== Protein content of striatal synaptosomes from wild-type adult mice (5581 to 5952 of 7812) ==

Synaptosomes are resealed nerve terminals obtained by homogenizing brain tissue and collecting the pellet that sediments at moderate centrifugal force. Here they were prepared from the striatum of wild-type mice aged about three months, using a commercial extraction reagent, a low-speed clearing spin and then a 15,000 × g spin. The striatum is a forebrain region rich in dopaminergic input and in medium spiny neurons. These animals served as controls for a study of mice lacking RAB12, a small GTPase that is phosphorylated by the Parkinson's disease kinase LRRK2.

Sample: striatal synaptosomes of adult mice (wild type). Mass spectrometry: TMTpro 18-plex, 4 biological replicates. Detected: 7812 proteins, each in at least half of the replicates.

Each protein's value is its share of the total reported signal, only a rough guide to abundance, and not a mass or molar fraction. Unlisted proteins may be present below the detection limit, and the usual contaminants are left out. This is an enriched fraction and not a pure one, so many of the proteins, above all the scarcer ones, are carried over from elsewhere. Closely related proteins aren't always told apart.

gene	abundance (ppm)	annotated_in
Olfr721-ps1	5.3	
Ric8b	5.3	cytoplasm and cell cortex
Lipt1	5.3	mitochondrion
Fhip2a	5.3	
Cpsf3	5.3	nucleus
Amacr	5.3	peroxisome and mitochondrion
Grik5	5.3	cell membrane and postsynaptic cell membrane
Ranbp10	5.3	cytoplasm and nucleus
Pvr	5.3	
Mocs1	5.3	
Abca9	5.3	membrane
Pex6	5.3	cytoplasm and cytosol
Eva1a	5.3	endoplasmic reticulum and lysosome
Fam13c	5.3	
Fgg	5.3	secreted
Sh3bp1	5.3	cell projection and cell junction
Gmppa	5.3	cytoplasm
Pcnx3	5.3	membrane
Dop1b	5.3	early endosome membrane and Golgi
Mrpl50	5.3	mitochondrion
Prmt3	5.3	cytoplasm and cytosol
Cfh	5.2	secreted
Lsm3	5.2	nucleus
Eepd1	5.2	
Gm49337	5.2	
Fat3	5.2	membrane
Sf3b1	5.2	nucleus
Akap6	5.2	
Rbms1	5.2	nucleus
Dnajc27	5.2	nucleus
Abcb1a	5.2	cell membrane and apical cell membrane
Kbtbd3	5.2	
Spred2	5.2	cell membrane and cytoplasmic vesicle
Rpp14	5.2	
Entpd4	5.2	cytoplasmic vesicle and autophagosome membrane
Kctd17	5.2	
Nudt21	5.2	nucleus and cytoplasm
Mettl13	5.2	cytoplasm and nucleus
Ttl	5.2	
Cog5	5.2	cytoplasm and cytosol
Cdc42ep1	5.2	endomembrane system and cytoplasm
Pdgfrb	5.2	cell membrane and cytoplasmic vesicle
Azi2	5.2	cytoplasm
Asph	5.2	endoplasmic reticulum and sarcoplasmic reticulum membrane
Jph4	5.2	cell membrane and endoplasmic reticulum
Unc5a	5.2	cell membrane and membrane raft
Ptpn3	5.2	cell membrane and cytoplasm
Fv1	5.2	
Abtb3	5.2	membrane
Neto1	5.2	membrane and postsynaptic density membrane
Dym	5.2	cytoplasm and Golgi
Lrrn1	5.2	membrane
Dpy19l3	5.2	endoplasmic reticulum
Deptor	5.2	lysosome
Fundc1	5.2	mitochondrion
Fkbp9	5.2	endoplasmic reticulum
Abca8b	5.2	cell membrane and basolateral cell membrane
Exosc9	5.2	cytoplasm and nucleus
Plekhd1	5.2	
Lrfn3	5.2	cell membrane and cell projection
Nsun2	5.2	nucleus and nucleolus
Ankrd13a	5.2	cell membrane and late endosome
Mup1	5.2	secreted
4921504E06Rik	5.2	
BC094435	5.1	
Sf3a1	5.1	nucleus
Rmnd5a	5.1	nucleus and nucleoplasm
Glrb	5.1	postsynaptic cell membrane and synapse
Ppcs	5.1	
Hmmr	5.1	cell surface and cytoplasm
Fgb	5.1	secreted
Glcci1	5.1	
Gusb	5.1	lysosome and endoplasmic reticulum
Lsm4	5.1	nucleus
Pars2	5.1	mitochondrion
Epb41l4b	5.1	
Eif1	5.1	cytoplasm
Gla	5.1	lysosome
Pcdhb14	5.1	cell membrane
Map3k4	5.1	cytoplasm and perinuclear region
Spock3	5.1	secreted and extracellular space
Mvb12b	5.1	endosome and late endosome membrane
Ctu2	5.1	cytoplasm
Plekhb2	5.1	recycling endosome membrane
Acad12	5.1	
Pja2	5.1	cytoplasm and cell membrane
Sc5d	5.1	endoplasmic reticulum
Mta1	5.1	nucleus and cytoplasm
Pxn	5.1	cytoplasm and cytoskeleton
Foxo1	5.1	cytoplasm and nucleus
Trak1	5.1	cytoplasm and nucleus
Rit2	5.1	nucleus and cell membrane
Ccpg1	5.1	cytoplasmic granule membrane
Arih2	5.1	nucleus and cytoplasm
Kcnip3	5.1	cytoplasm and cell membrane
Aprt	5.1	cytoplasm
Trabd	5.1	
Lipe	5.1	cell membrane and membrane
Sap18	5	nucleus and cytoplasm
Larp6	5	cytoplasm and nucleus
Tnrc6b	5	cytoplasm and p-body
Bclaf1	5	cytoplasm and nucleus
Rpgr	5	Golgi and cytoplasm
Wdtc1	5	
Ankrd50	5	
Sharpin	5	cytoplasm and cytosol
Dnajc12	5	cytoplasm
Gpam	5	mitochondrion
Megf9	5	membrane
Itfg2	5	lysosome
Abhd4	5	
Dcxr	5	membrane and apical cell membrane
S100a6	5	nucleus and cytoplasm
Lrfn4	5	membrane
Fbxo31	5	cytoplasm and cytoskeleton
Slain1	5	cytoplasm and cytoskeleton
Yipf3	5	cell membrane and Golgi
Gpr155	5	lysosome
Ehhadh	5	peroxisome
RtcA	5	nucleus and nucleoplasm
Ythdc2	5	cytoplasm and perinuclear region
Ccdc85c	5	cell junction and tight junction
Zfand1	5	cytoplasm and stress granule
Nxf7	5	
Smg1	5	nucleus and cytoplasm
Cdh24	5	cell membrane
Pcnx1	5	membrane
Cbln2	5	secreted
Mup11	5	secreted
Commd5	5	nucleus and cytoplasm
Tatdn1	5	nucleus
Sugct	5	mitochondrion
Thoc3	5	nucleus
Lgi4	5	secreted
Gbp7	5	cytoplasmic vesicle membrane
Slc31a1	5	cell membrane and early endosome membrane
Nfkbib	5	cytoplasm and nucleus
Dtx3	4.9	cytoplasm
Ift74	4.9	cell projection and cilium
U2af1	4.9	nucleus
Ccdc91	4.9	membrane and Golgi
Tfcp2	4.9	nucleus
Eogt	4.9	endoplasmic reticulum
Amotl1	4.9	cell junction and tight junction
Lipt2	4.9	mitochondrion
Ncbp1	4.9	nucleus and cytoplasm
Prkcz	4.9	cytoplasm and endosome
Paqr4	4.9	Golgi
Elp6	4.9	cytoplasm and nucleus
Nek7	4.9	nucleus and cytoplasm
Fads6	4.9	membrane
Plxdc2	4.9	membrane
Ankrd29	4.9	
Gabrg1	4.9	postsynaptic cell membrane and cell membrane
Sphkap	4.9	cytoplasm
Atraid	4.9	nucleus and cell membrane
Pcdhb17	4.9	
Dnajc2	4.9	nucleus and cytoplasm
Dis3	4.9	cytoplasm and nucleus
Pecr	4.9	peroxisome
Wdr45	4.9	preautophagosomal structure and cytoplasm
Actl6b	4.9	nucleus
Tcof1	4.9	nucleus and nucleolus
Hectd3	4.9	cytoplasm and perinuclear region
Nelfb	4.9	nucleus
Ubtf	4.9	nucleus and nucleolus
Pcdhga1	4.9	
Mtm1	4.9	cytoplasm and cell membrane
Asah2	4.9	cell membrane and membrane raft
Ubr2	4.9	nucleus and chromosome
Prr7	4.9	cell membrane and postsynaptic cell membrane
Zfp180	4.8	
Ctps1	4.8	cytoplasm and cytosol
Flrt2	4.8	cell membrane and endoplasmic reticulum
Atpaf2	4.8	mitochondrion
Fam168a	4.8	
Lsm7	4.8	nucleus
Polr1a	4.8	nucleus and nucleolus
Ucp3	4.8	mitochondrion
Kctd3	4.8	cell membrane
Crip1	4.8	
Lrrc73	4.8	
Ntaq1	4.8	cytoplasm and cytosol
Cblb	4.8	cytoplasm
Rabepk	4.8	cytoplasm and endosome membrane
Fgf1	4.8	secreted and cytoplasm
Mrpl53	4.8	mitochondrion
Slc25a21	4.8	mitochondrion
Frmpd4	4.8	cell projection and dendritic spine
Plek	4.8	
Irf3	4.8	cytoplasm and nucleus
Frs3	4.8	membrane
Trmt112	4.8	nucleus and nucleoplasm
Naprt	4.8	cytoplasm and cytosol
Mttp	4.8	endoplasmic reticulum and Golgi
Lamb1	4.8	secreted and extracellular space
Erbb2	4.8	cell membrane and cell projection
Slitrk1	4.8	membrane and secreted
Cep131	4.8	cytoplasm and cytoskeleton
Fars2	4.8	mitochondrion
Pdlim2	4.8	cytoplasm and cytoskeleton
Cmtr1	4.8	nucleus
N4bp1	4.8	cytoplasm and cytosol
Phkg2	4.8	
LOC633332	4.8	
Arhgap45	4.8	cytoplasm and cell projection
Rbck1	4.8	
Ube2e1	4.8	nucleus
Rela	4.8	nucleus and cytoplasm
Plch1	4.7	cytoplasm and membrane
Slc27a2	4.7	endoplasmic reticulum and peroxisome
Lsg1	4.7	cytoplasm and endoplasmic reticulum
Dusp28	4.7	
Gng11	4.7	cell membrane
Ctps2	4.7	
Kcns2	4.7	cell membrane
Cntn5	4.7	cell membrane
Abhd13	4.7	membrane
Gngt1	4.7	cell membrane
Mical1	4.7	cytoplasm and cytoskeleton
Jak2	4.7	endomembrane system and cytoplasm
Fbxw11	4.7	cytoplasm and nucleus
Drd2	4.7	cell membrane and Golgi
Rprd1a	4.7	nucleus
Fbxo44	4.7	
Nek9	4.7	cytoplasm and nucleus
Pex10	4.7	peroxisome
Tdrp	4.7	nucleus and cytoplasm
Nubp1	4.7	cytoplasm and nucleus
Umps	4.7	
Pggt1b	4.7	
Fbxo42	4.7	
Cers4	4.7	endoplasmic reticulum
Smpdl3a	4.7	secreted
Hs1bp3	4.7	
Cmtm3	4.7	membrane
Adam15	4.7	endomembrane system and cell junction
Dock6	4.7	cytoplasm and perinuclear region
Entrep2	4.7	membrane
Stag1	4.7	nucleus and chromosome
Plekhm2	4.7	
Rbm39	4.6	nucleus
Supt5h	4.6	nucleus
Arg1	4.6	cytoplasm and cytoplasmic granule
A0A068ETZ5	4.6	
Rprd1b	4.6	nucleus
Cul7	4.6	cytoplasm and cytoskeleton
Anapc4	4.6	nucleus
Etnppl	4.6	mitochondrion
Tcaf1	4.6	cell membrane
Pcdhgb6	4.6	
Aifm2	4.6	lipid droplet and cell membrane
Prkab1	4.6	
Rspry1	4.6	secreted
Atxn3	4.6	nucleus and lysosome
Parp1	4.6	
Kng1	4.6	secreted and extracellular space
Slc35g2	4.6	cell membrane and cytoplasmic vesicle
Wls	4.6	Golgi and cytoplasmic vesicle membrane
Arap1	4.6	cytoplasm and Golgi
Dnlz	4.6	mitochondrion
Fnta	4.6	
Kctd2	4.6	
Syt10	4.6	cytoplasmic vesicle and secretory vesicle membrane
Tram1l1	4.6	endoplasmic reticulum
Prrc2b	4.6	
Chd5	4.6	nucleus and chromosome
Sptlc1	4.6	endoplasmic reticulum
Commd1	4.6	nucleus and cytoplasm
Hycc1	4.6	cytoplasm and cytosol
Pcdhgc3	4.6	
Ttll1	4.6	cytoplasm and cytoskeleton
Zc3h18	4.6	nucleus
Rlbp1	4.6	cytoplasm
Crppa	4.6	cytoplasm and cytosol
Xpo6	4.6	nucleus and cytoplasm
Cyp2j13	4.6	
Frmpd3	4.6	
Pcdhga10	4.6	
Cp	4.6	secreted
Tprn	4.6	cell projection and stereocilium
Pja1	4.6	
Pi4kb	4.6	endomembrane system and mitochondrion
Slc37a3	4.6	endoplasmic reticulum and lysosome
Osgep	4.6	cytoplasm and nucleus
Q3U143	4.5	
Fermt3	4.5	cell projection and podosome
Btrc	4.5	cytoplasm and nucleus
Washc3	4.5	early endosome
C3	4.5	secreted and cell surface
Sltm	4.5	nucleus
Gstt1	4.5	cytoplasm and nucleus
Otulin	4.5	cytoplasm
Ppm1k	4.5	mitochondrion
Stk3	4.5	cytoplasm and nucleus
Tmem169	4.5	membrane
Cyp7b1	4.5	endoplasmic reticulum and microsome membrane
Pcid2	4.5	cytoplasm and nucleus
Slc45a1	4.5	membrane
Smchd1	4.5	chromosome
Lmf2	4.5	endoplasmic reticulum
Akap9	4.5	
Ca1	4.5	cytoplasm
Gatb	4.5	mitochondrion
Hpx	4.5	secreted
Uros	4.5	cytoplasm and cytosol
Wipf1	4.5	cytoplasmic vesicle and cytoplasm
Mtif3	4.5	mitochondrion
Q6YIY0	4.5	
R3hcc1l	4.5	
B3galt6	4.5	Golgi
Sts	4.5	microsome membrane and endoplasmic reticulum
6530402F18Rik	4.5	
Arhgef17	4.5	
Grk4	4.5	cytoplasm and cell cortex
Brcc3	4.5	nucleus and cytoplasm
Fbxl15	4.5	cytoplasm
Lmcd1	4.5	cytoplasm and nucleus
Rbbp6	4.5	nucleus and nucleolus
Atp23	4.5	
Lrriq3	4.5	
Gemin4	4.5	
Wdfy1	4.5	early endosome
Adpgk	4.5	secreted
Plekhg5	4.4	cytoplasm and perinuclear region
Kcnh7	4.4	cell membrane
Aass	4.4	mitochondrion
Armcx2	4.4	mitochondrion
Pde6d	4.4	cytoplasm and cytosol
Lpp	4.4	nucleus and cytoplasm
Kcnj3	4.4	membrane
Iah1	4.4	
Cpq	4.4	endoplasmic reticulum and Golgi
Erap1	4.4	endoplasmic reticulum
Dpy19l1	4.4	endoplasmic reticulum
Eeig1	4.4	nucleus and cytoplasm
Rgs10	4.4	cytoplasm and cytosol
Commd10	4.4	cytoplasm and nucleus
Ybx1	4.4	cytoplasm and nucleus
Megf10	4.4	cell membrane and cell projection
Trpm7	4.4	cell membrane and cytoplasmic vesicle membrane
Katna1	4.4	cytoplasm and midbody
Fgf13	4.4	cell projection and filopodium
Eif6	4.4	cytoplasm and nucleus
Pex16	4.4	peroxisome
Ptpn12	4.4	cytoplasm and cell junction
Rhbdl3	4.4	membrane
Cav1	4.4	Golgi and cell membrane
Ddt	4.4	
Scly	4.4	cytoplasm and cytosol
Srp9	4.4	cytoplasm
Kank2	4.4	cytoplasm and mitochondrion
Thg1l	4.4	cytoplasm and mitochondrion
Txndc17	4.4	cytoplasm
Ldhd	4.4	mitochondrion
Sema4g	4.4	cell membrane
Gsg1l	4.4	cell membrane and synapse
Fchsd2	4.4	cytoplasm and cell junction
P2ry1	4.4	cell membrane
Smpd2	4.4	cell membrane
Larp4b	4.4	cytoplasm and cytosol
Togaram1	4.4	cell projection and cilium
Myo15a	4.4	cell projection and stereocilium
Pde9a	4.4	cell projection and ruffle membrane
Slc25a26	4.4	mitochondrion
Nos1ap	4.4	cell projection and filopodium
Vstm2a	4.4	secreted
Naglu	4.4	
Mrpl41	4.4	mitochondrion
H1f10	4.4	
Rpa2	4.4	nucleus and pml body
Magoh	4.3	nucleus and cytoplasm